## Subcellular compartment assignments of proteins in human U2OS cells recovering from hypertonic stress [1-250 of 500]

U2OS osteosarcoma cells were exposed to hypertonic medium, which draws water out of the cells and activates osmotic stress signalling. The cells were then returned to normal conditions for 30 minutes. They were separated into six fractions by sequential subcellular fractionation and analysed by data-independent acquisition mass spectrometry, and proteins were assigned to compartments from their fractionation profiles.

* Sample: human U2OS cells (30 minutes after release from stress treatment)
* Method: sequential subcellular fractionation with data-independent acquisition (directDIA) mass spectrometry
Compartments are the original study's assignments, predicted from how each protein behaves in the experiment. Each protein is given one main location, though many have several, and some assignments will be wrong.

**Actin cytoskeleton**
ACTB; ACTBL2; ACTN1; ACTR10; ACTR2; ACTR3; ARPC1B; ARPC2; ARPC3; ARPC4; ARPC5; ARPC5L; CAP1: annotated in UniProt as cell membrane; CAPZA1; CAPZA2; CAPZB; CFL1; CFL2; CORO1B; DCTN4; FLNB; FSCN1; LASP1; PFN1; TLN2; TMOD3; TPM1; TPM3.
TPM4.

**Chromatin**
BOD1L1; BRD4; DDX18; H1-2; H1-4; HMGB2; HMGB3; MKI67; MSH2; MSH6; ORC3; RIF1; SETD1A; SMC1A; SMC2; SMC3; SMC4; SSRP1; SUPT16H; UTP4.

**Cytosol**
AARS1; APRT; ATG3; CARS1; CBR1; CDC37; CNDP2; DPH2; EIF2B3; EIF3J; EIF5B; FAH; GALE; GALK1; GART; GBE1; GET4; GFUS; GLO1; GSS; HPRT1; HSPA4; IMPA1; IMPA2; MAT2A.
MVD; NANS; NRDC: annotated in UniProt as mitochondrion and cell projection; PGLS; PGM1; PGM3; PHGDH; PRDX2; PRPS1; PSAT1; QPRT; SARS1; SGTA; SRM; TALDO1; UBE2M.

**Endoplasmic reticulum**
ALG11; ASPH; ATP2A2; B3GLCT; CANX; CNPY3; COLGALT1; CYP51A1; DDOST; DHCR7; DHRS7B; DPM3; EMC3; EPHX1; ERLEC1; ERLIN1; ERMP1; ERP29; ERP44; FKBP2; FKBP9; GPAA1; H6PD.
ITPR2; JAGN1; LPCAT4; LPGAT1; LSS; MIA3; MINPP1; MOGS; P4HA2; P4HB; PDIA3; PDIA4; PDIA5; PIGS; PLOD1; PLOD2; PLOD3; POFUT1; POGLUT3; POR; RCN1; RDH11; REEP6.
RPN1; SEC61A1; SEC61B; SEC62; SEC63; SERPINH1; SGPL1; SLC27A4; SPCS2; SPCS3; SPTLC1; SPTLC2; SRPRA; SSR1; STT3B; TBL2; TECR; TMX1; TMX3; TXNDC12; TXNDC5.

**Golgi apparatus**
B3GAT3; BPNT2; FAM20B; FUT8; GALNT1; GALNT7; GOLGA5; GOLGB1; GOLIM4; HS2ST1; MAN1A1; MAN1A2; MAN2A1; MGAT1; MGAT2; QPCTL; SLC30A7; UXS1.

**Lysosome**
ARSA; CTSA; CTSB; CTSD; DNASE2; DPP7; FUCA1; GAA; GALNS; GNS; HEXA; HEXB; MAN2B1; NAGA; NAGLU; PLA2G15; PSAP; SCARB2; TPP1.

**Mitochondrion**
AARS2; ABCB7; ACAA2; ACADS; ACADSB; ACAT1; ACO2; AGK; AK4; ALDH1B1; ALDH1L2; ALDH2; ALDH4A1; ATP5F1C; ATP5F1D; ATP5MG; ATP5PD; BCAT2; CLPP; COQ8A; COQ9; COX4I1; COX5B; COX6C; CPT2.
CS; CYC1; DBT; DHODH; DLAT; DLD; ECHS1; ECI1; ETFA; FDXR; FECH; GLUD1; GPD2; HADHA; HIBCH; IDH3A; IDH3B; IVD; LETM1; ME2; MMUT; MT-CO2; MTHFD2; MTIF2; NADK2.
NDUFA10; NDUFB3; NDUFS2; NDUFS6; NDUFS7; NDUFS8.

Compartment markers are placed as expected. CYP51A1, SEC62 and SPTLC1 are assigned to the ER, AGPS and HSD17B4 to the peroxisome, and lysosomal hydrolases such as ARSA and DNASE2 to the lysosome.